Metabolites in anti-CD3-stimulated mouse splenic CD8+ T cells (HILIC, negative ion mode)

CD8+ T cells were purified from the spleens of wild-type mice and activated on plates coated with anti-CD3 antibody for three days. They were then washed and their small molecules extracted in cold methanol. Activated T cells shift from oxidative phosphorylation towards aerobic glycolysis to support proliferation and effector functions.

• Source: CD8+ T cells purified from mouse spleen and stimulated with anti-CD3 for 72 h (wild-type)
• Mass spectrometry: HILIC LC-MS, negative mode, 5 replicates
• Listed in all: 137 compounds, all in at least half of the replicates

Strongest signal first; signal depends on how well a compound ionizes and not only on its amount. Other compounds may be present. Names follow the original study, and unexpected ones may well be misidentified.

1. Lactic acid
2. Palmitic acid
3. Stearic acid
4. Taurine
5. Pyroglutamic acid
6. Malic acid
7. Glutamic acid
8. Proline
9. Asparagine
10. Citric acid or Isocitric acid
11. Methyl-2-oxovaleric acid
12. Myristic acid
13. Uric acid
14. Nonanoic acid
15. Leucine or Isoleucine or Norleucine
16. Aspartic acid
17. Threonine or Homoserine or Allothreonine
18. Petroselinic acid or Elaidic acid or Oleic acid
19. Hydroxyproline
20. Glycine
21. Allantoin
22. Serine
23. 2-Oxoglutaric acid
24. O-Acetylserine or N-Acetylserine
25. Gluconic acid
26. Octanoic acid
27. Xanthine
28. Pantothenic acid
29. Maleic acid or Fumaric acid
30. Valine
31. Lauric acid
32. Succinic acid
33. N-Acetylmethionine
34. Heptanoic acid
35. Galactitol or Mannitol or Sorbitol
36. Oxalic acid
37. Phosphoglyceric acid
38. Ophthalmic acid
39. Methionine
40. Phenylalanine
41. 3-Hydroxy-3-methylglutaric acid
42. Fructose or Tagatose
43. myo-Inositol
44. Heptadecanoic acid
45. Glycerol 3-phosphate
46. Decanoic acid
47. Valeric acid
48. UDP-N-acetylglucosamine or UDP-N-acetylgalactosamine
49. N-Acetylneuraminic acid
50. Phosphoenolpyruvic acid
51. N-Acetylglutamic acid
52. Hexose phosphate
53. Tyrosine
54. Palmitoleic acid
55. Arachidic acid
56. 3-(4-Hydroxyphenyl)lactic acid
57. Hypotaurine
58. Hippuric acid
59. GABA
60. N-Acetylaspartic acid
61. Glycerol 2-phosphate
62. UDP-glucose or UDP-galactose
63. N-Acetylalanine
64. Linoleic acid
65. Erythritol
66. Glutamine
67. Itaconic acid
68. Creatinine
69. Deoxyuridine
70. Glucose
71. ADP
72. Carnosine
73. 4-Pyridoxic acid
74. Tryptophan
75. AMP
76. Propionic acid
77. Phosphocreatine
78. Malonic acid
79. Ribose 5-phosphate
80. Phenylacetic acid
81. Xylitol or Ribitol or Arabitol
82. 2-Hydroxybutyric acid
83. 3-Methyladenine
84. Creatine
85. Arabinose or Xylose
86. Methyl acetoacetate
87. NAD+
88. Citrulline
89. Phosphocholine
90. Orotic acid
91. N-Acetylglycine
92. 10-Hydroxydecanoic acid
93. Phosphoethanolamine
94. Pimelic acid
95. Betaine or Norvaline
96. Citraconic acid
97. Glutaric acid	found in 3 of 5
98. Glucose 6-phosphate
99. MG 14:0
100. N-Acetylasparagine
101. Glyceric acid
102. Urocanic acid
103. 12-Hydroxydodecanoic acid
104. Purine
105. UMP
106. S-Adenosylhomocysteine
107. ADP-ribose
108. 4-Acetamidobutanoic acid
109. UDP
110. Homogentisic acid
111. 3-Hydroxybutyric acid
112. Azelaic acid
113. IMP
114. Pyridoxal 5'-phosphate
115. Cysteinesulfinic acid
116. CDP
117. CMP
118. Dihydroorotic acid
119. Galacturonic acid
120. Homovanillic acid
121. Pterin
122. Inosine
123. 4-Hydroxyphenylpyruvic acid
124. 4-Hydroxy-2-quinolinecarboxylic acid
125. Fructose 1,6-bisphosphate	found in 3 of 5
126. Mevalonic acid	found in 4 of 5
127. dGMP
128. GMP
129. Deoxycytidine
130. Xanthosine
131. NADP+
132. Cytidine
133. Pyridinedicarboxylic acid	found in 4 of 5
134. Folic acid
135. Cystine
136. Disaccharide
137. 5'-Methylthioadenosine

Lactic acid leads the list, as expected for T cells that have switched to aerobic glycolysis after activation. Free palmitic and stearic acids also rank very high, and part of this signal may come from solvents and plasticware rather than the cells. Taurine, pyroglutamic acid and the TCA-cycle intermediates malate and citrate/isocitrate follow among the most intense signals.